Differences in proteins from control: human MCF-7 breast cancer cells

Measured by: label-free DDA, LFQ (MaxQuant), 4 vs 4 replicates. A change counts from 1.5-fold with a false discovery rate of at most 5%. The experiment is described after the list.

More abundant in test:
Gene	Name	Fold change	Same direction in	q
DHRS2	Dehydrogenase/reductase SDR family member 2, mitochondrial	7.4-fold	4/4	4e-07
CHGA	Chromogranin-A	4.2-fold	4/4	3e-06
FREM2	FRAS1-related extracellular matrix protein 2	2.4-fold	4/4	0.0005
IGFBP5	Insulin-like growth factor-binding protein 5	2.2-fold	4/4	0.001
VWA8	von Willebrand factor A domain-containing protein 8	2.2-fold	4/4	0.0006
OGA	Protein O-GlcNAcase	2-fold	4/4	0.0006
TMSB10	Thymosin beta-10	1.9-fold	4/4	0.009
SPANXA1/SPANXB1	Sperm protein associated with the nucleus on the X chromosome A	1.8-fold	4/4	0.04
EFEMP1	EGF-containing fibulin-like extracellular matrix protein 1	1.7-fold	4/4	0.02
RBM3	RNA-binding protein 3	1.7-fold	4/4	0.05
MDK	Midkine	1.7-fold	4/4	0.01
H1-10	Histone H1.10	1.7-fold	4/4	0.04
ELP2	Elongator complex protein 2	1.7-fold	4/4	0.01
NUBPL	Iron-sulfur cluster transfer protein NUBPL	1.7-fold	3/3	0.04
MSI2	RNA-binding protein Musashi homolog 2	1.7-fold	4/4	0.002
FYTTD1	UAP56-interacting factor	1.7-fold	4/4	0.05
RBPMS	RNA-binding protein with multiple splicing	1.7-fold	4/4	0.03
ABAT	4-aminobutyrate aminotransferase, mitochondrial	1.6-fold	4/4	0.004
HTRA1	Serine protease HTRA1	1.5-fold	4/4	0.04
ZNF217	Zinc finger protein 217	1.5-fold	4/4	0.002
ZNF185	Zinc finger protein 185	1.5-fold	4/4	0.01
TOP2B	DNA topoisomerase 2-beta	1.5-fold	4/4	0.0008
HMGB2	High mobility group protein B2	1.5-fold	4/4	0.007
UBTF	Nucleolar transcription factor 1	1.5-fold	4/4	0.003

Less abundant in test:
Symbol	Description	Fold change	Same direction in	q
GSTM4	Glutathione S-transferase Mu 4	6.7-fold	4/4	0.0008
UNC13D	Protein unc-13 homolog D	3.9-fold	4/4	0.0005
IREB2	Iron-responsive element-binding protein 2	3.9-fold	4/4	0.003
HK2	Hexokinase-2	3.3-fold	4/4	0.002
SCD	Stearoyl-CoA desaturase	3.2-fold	4/4	0.0002
HMGCS1	Hydroxymethylglutaryl-CoA synthase, cytoplasmic	3.1-fold	4/4	0.0002
CAB39L	Calcium-binding protein 39-like	2.8-fold	2/2	0.001
QPRT	Nicotinate-nucleotide pyrophosphorylase [carboxylating]	2.5-fold	4/4	0.0003
GGT2P/GGT1/GGT3P	Inactive glutathione hydrolase 2	2.4-fold	4/4	0.004
STOM	Stomatin	2.3-fold	4/4	0.006
BCAR1	Breast cancer anti-estrogen resistance protein 1	2.2-fold	4/4	0.0008
ACSS2	Acetyl-coenzyme A synthetase, cytoplasmic	2.2-fold	4/4	0.002
GALNT6	Polypeptide N-acetylgalactosaminyltransferase 6	2.1-fold	4/4	0.01
GRN	Progranulin	2.1-fold	4/4	0.003
S100A4	Protein S100-A4	2.1-fold	4/4	0.005
RNF13	E3 ubiquitin-protein ligase RNF13	2.1-fold	4/4	0.002
FDFT1	Squalene synthase	2-fold	4/4	0.0007
LGALS3	Galectin-3	2-fold	4/4	0.004
SYNGR1	Synaptogyrin-1	2-fold	3/3	0.008
NPC2	NPC intracellular cholesterol transporter 2	1.9-fold	4/4	0.009
LMCD1	LIM and cysteine-rich domains protein 1	1.9-fold	4/4	0.003
SLC5A6	Sodium-dependent multivitamin transporter	1.9-fold	4/4	0.01
TFRC	Transferrin receptor protein 1	1.9-fold	4/4	0.0002
LAMP1	Lysosome-associated membrane glycoprotein 1	1.9-fold	4/4	0.0003
LSS	Lanosterol synthase	1.9-fold	4/4	0.001
FBP1	Fructose-1,6-bisphosphatase 1	1.8-fold	4/4	0.0003
EBP	3-beta-hydroxysteroid-Delta(8),Delta(7)-isomerase	1.8-fold	4/4	0.02
ALDH18A1	Delta-1-pyrroline-5-carboxylate synthase	1.8-fold	4/4	0.0003
AGFG2	Arf-GAP domain and FG repeat-containing protein 2	1.8-fold	3/3	0.01
BAG1	BAG family molecular chaperone regulator 1	1.8-fold	3/3	0.02
FASN	Fatty acid synthase	1.8-fold	4/4	0.0003
S100A6	Protein S100-A6	1.7-fold	4/4	0.002
SPATS2	Spermatogenesis-associated serine-rich protein 2	1.7-fold	4/4	0.01
SLC12A2	Solute carrier family 12 member 2	1.7-fold	4/4	0.001
EMC7	Endoplasmic reticulum membrane protein complex subunit 7	1.7-fold	2/2	0.02
GLUL	Glutamine synthetase	1.7-fold	3/3	0.04
PPP1R3D	Protein phosphatase 1 regulatory subunit 3D	1.6-fold	4/4	0.03
DHCR7	7-dehydrocholesterol reductase	1.6-fold	4/4	0.05
ALDH16A1	Aldehyde dehydrogenase family 16 member A1	1.6-fold	4/4	0.002
SQLE	Squalene monooxygenase	1.6-fold	4/4	0.001
SRGAP1	SLIT-ROBO Rho GTPase-activating protein 1	1.6-fold	3/3	0.03
SNX17	Sorting nexin-17	1.6-fold	2/2	0.03
NPC1	NPC intracellular cholesterol transporter 1	1.6-fold	3/3	0.01
FAM107B	Protein FAM107B	1.6-fold	4/4	0.01
TCAF1	TRPM8 channel-associated factor 1	1.6-fold	4/4	0.002
TACC1	Transforming acidic coiled-coil-containing protein 1	1.6-fold	4/4	0.02
HTATIP2	Protein HTATIP2	1.6-fold	4/4	0.02
MLPH	Melanophilin	1.6-fold	4/4	0.02
SPG21	Maspardin	1.6-fold	4/4	0.007
GDPD3	Lysophospholipase D GDPD3	1.6-fold	4/4	0.03
TMEM214	Transmembrane protein 214	1.6-fold	4/4	0.004
PLD3	5'-3' exonuclease PLD3	1.6-fold	4/4	0.02
MVK	Mevalonate kinase	1.6-fold	4/4	0.001
MAN2B1	Lysosomal alpha-mannosidase	1.6-fold	4/4	0.02
TST	Thiosulfate sulfurtransferase	1.6-fold	4/4	0.02
LAMTOR2	Ragulator complex protein LAMTOR2	1.6-fold	4/4	0.05
ROMO1	Reactive oxygen species modulator 1	1.5-fold	3/3	0.01
GSTM3	Glutathione S-transferase Mu 3	1.5-fold	4/4	0.03
DHCR24	Delta(24)-sterol reductase	1.5-fold	4/4	0.03
HM13	Signal peptide peptidase	1.5-fold	4/4	0.01
HSPB1	Heat shock protein beta-1	1.5-fold	4/4	0.007
DUT	Deoxyuridine 5'-triphosphate nucleotidohydrolase, mitochondrial	1.5-fold	4/4	0.004
RAB18	Ras-related protein Rab-18	1.5-fold	4/4	0.004
OAT	Ornithine aminotransferase, mitochondrial	1.5-fold	4/4	0.002
SLC27A4	Long-chain fatty acid transport protein 4	1.5-fold	4/4	0.005

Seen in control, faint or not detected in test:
Gene name	Description	Replicates detected
PLEKHF1	Pleckstrin homology domain-containing family F member 1	4/4
SLC38A2	Sodium-coupled neutral amino acid symporter 2	4/4
LAMTOR4	Ragulator complex protein LAMTOR4	4/4
PDCD2L	Programmed cell death protein 2-like	4/4

The two groups: human plasma-like medium vs conventional DMEM, both in 2D culture. MCF-7 breast cancer cells were grown as 2D monolayers either in human plasma-like medium (HPLM) or in conventional DMEM. HPLM is formulated to match the concentrations of polar metabolites and salts found in human plasma, whereas DMEM contains supraphysiological levels of glucose and many amino acids.

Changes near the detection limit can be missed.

Cholesterol and fatty-acid synthesis enzymes are lower in HPLM, including HMGCS1, squalene synthase (FDFT1), lanosterol synthase, EBP and SCD. The lysosomal and cholesterol-transport proteins LAMP1, NPC1 and NPC2 also fall. DHRS2 and chromogranin-A rise most strongly.